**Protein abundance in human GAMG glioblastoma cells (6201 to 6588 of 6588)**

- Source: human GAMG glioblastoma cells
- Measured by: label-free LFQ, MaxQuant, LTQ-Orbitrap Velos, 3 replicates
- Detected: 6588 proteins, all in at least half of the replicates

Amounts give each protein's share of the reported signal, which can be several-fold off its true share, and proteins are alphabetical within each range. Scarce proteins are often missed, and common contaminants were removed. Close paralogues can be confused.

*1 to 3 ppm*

- ABCC5
- ABCG2
- ABHD2
- ADAM15
- ADGRG6
- ADNP2
- AFG1L
- AGA
- AHDC1
- ALDH1L2
- ALG13
- ALKBH2
- AMACR
- AMDHD2
- AMIGO2
- ANGEL1
- ANKRD27
- ANKRD54
- AP4S1
- ARHGAP25
- ARHGAP32
- ARHGEF6
- ARNT
- ARRB2
- AS3MT
- ASB3
- ASRGL1
- ATAD2B
- ATN1
- ATP13A2
- ATP2A3
- ATXN3
- AXIN1
- B4GALT4
- BCL11B
- BCOR
- BEND3
- BLTP3B
- BOLA3
- BRD1
- BRD9
- BRF1
- BRIP1
- C1orf122
- C2orf49
- C4BPA
- C7orf25
- CAB39L
- CADM4
- CBX4
- CCDC117
- CCDC59
- CCDC82
- CCDC91
- CCN2
- CD38
- CDCA5
- CDK5RAP1
- CDKN2C
- CELF2
- CELSR2
- CEND1
- CENPX
- CEP350
- CEP85
- CHCHD5
- CHD6
- CHRAC1
- CHST12
- CHSY1
- CIB1
- CLDN3
- CLIC6
- COLGALT2
- CORO2A
- CREB1
- CRMP1
- CTDNEP1
- DAB2IP
- DAPK1
- DCP1B
- DCTN6
- DEPDC5
- DNAJA4
- DNAJC6
- DNTT
- DPYD
- DUSP23
- DYNC2LI1
- ECE2
- ECM1
- EEF1AKMT2
- EFNA5
- ELAPOR1
- ENTPD5
- EPC2
- ERO1B
- ETS1
- F8A1
- FAM241A
- FAM83G
- FASTKD3
- FBXO9
- FCSK
- FEM1B
- FHIP1B
- FOXK2
- FPGS
- FRY
- GALNT3
- GALNT4
- GEMIN7
- GINS1
- GMEB2
- GNAZ
- GORAB
- GPALPP1
- GPR107
- GPR108
- GPRIN1
- GRHL2
- GRPEL2
- GTPBP3
- HDDC3
- HJURP
- HLCS
- HPDL
- ICAM1
- ING5
- INO80B
- INO80C
- IRS1
- ITPKC
- JUND
- KIFC3
- KLC3
- KLHL26
- LAD1
- LAMC2
- LRCH1
- LRRN1
- MANEAL
- MAP4K2
- MAPK13
- MAPKBP1
- MAX
- MAZ
- MB
- MCM8
- MDP1
- MED13
- MED29
- MED8
- METTL6
- MGAT5
- MGLL
- MGMT
- MIEF1
- MIGA2
- MLKL
- MNT
- MOB3A
- MPP7
- MRPS18A
- MTARC2
- MTG1
- MUC1
- MVB12B
- MYOM2
- MZT2B/MZT2A
- NAA80
- NAB2
- NADK
- NCALD
- NDUFA7
- NEK1
- NFATC2IP
- NFIB
- NGRN
- NR2C2
- NTHL1
- OBSL1
- OGDHL
- OPLAH
- ORMDL3
- OSGEPL1
- PASK
- PBX1
- PCLAF
- PDE4D
- PDRG1
- PFKFB3
- PGK2
- PHC3
- PHRF1
- PIGX
- PITPNM2
- PLEKHA1
- PLEKHA6
- PLEKHM1
- PLXND1
- POLE2
- POLR2I
- POLR3G
- PRKCB
- PRMT6
- PRMT9
- PSMC3IP
- PTOV1
- PTPRM
- PUS10
- PWWP2A
- QSOX1
- R3HCC1
- RAB25
- RAB3IP
- RAD51C
- RADX
- RBM20
- RBM33
- RBM47
- RDH10
- REPIN1
- RHPN2
- RLF
- RNF168
- RNF2
- RPUSD3
- RREB1
- RRP15
- RTTN
- RUNX1
- SAMD1
- SAMD4A
- SCML2
- SCO2
- SEC11C
- SEL1L3
- SEPHS2
- SESN1
- SKA2
- SLC25A16
- SLC25A21
- SLC39A6
- SLX9
- SMG9
- SMUG1
- SNRNP35
- SORL1
- SOS2
- SPIN2A/SPIN2B
- SSH2
- STAT6
- SYTL4
- SZRD1
- TAF10
- TAF1A
- TBC1D9
- TBX3
- TDP1
- TERF1
- TESC
- TGFBR1
- TGIF1
- THAP11
- TIMM17A
- TIPIN
- TLK2
- TMC4
- TMEM39A
- TMPPE
- TOR4A
- TRABD2A
- TRAF6
- TRIM13
- TRIM22
- TRIM68
- TRPC4AP
- TRPM4
- TWNK
- UGT2A3
- VASN
- VMP1
- VPS26C
- VWA5A
- WASF1
- WDR13
- WDR76
- WEE1
- WRAP73
- XYLB
- YBEY
- YIPF4
- YIPF6
- ZBED1
- ZBTB43
- ZBTB7B
- ZCCHC10
- ZDHHC7
- ZEB1
- ZNF24
- ZNF384
- ZNHIT2

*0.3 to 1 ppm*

- ACTR3B
- ARL5A
- ATG4C
- BNIP3
- BRCA1
- BRPF3
- BTD
- C9JDZ1
- C9JQM5
- CAND2
- CCNDBP1
- CHPF2
- DGKH
- ESPL1
- ESRRA
- FAM133B
- FANCA
- FBH1
- FIRRM
- FLI1
- GSTA4
- GTPBP2
- HSD17B8
- IPMK
- IRF6
- JMY
- JUNB
- KANSL2
- KLHDC3
- KNSTRN
- LDB1
- MAP3K6
- MAPT
- MED25
- METTL8
- MST1R
- MTNAP1
- NAAA
- NACC2
- NAP1L5
- NEURL4
- PDCL
- PDE8A
- PDZK1/PDZK1P1
- PKMYT1
- PLEK2
- PMF1
- PNPLA4
- PPTC7
- PRKD3
- PTGES
- PTP4A1
- RAB11FIP1
- RAB6B
- RCHY1
- RGS12
- RIOK3
- RNF139
- SARG
- SELENOH
- SGPP1
- SLC25A36
- SLC39A11
- SLC6A15
- SNAPC1
- SNAPC4
- SULF2
- SYTL2
- TAF1C
- TARBP2
- TCF3
- TFDP2
- TMEM126B
- TMEM231
- TNS1
- TRIM55/TRIM63
- TSR3
- USP42
- VPS13B
- YY2
- ZC3H6

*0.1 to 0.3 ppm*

- FGD6
- MYPN
- NCBP2AS2
- ZKSCAN4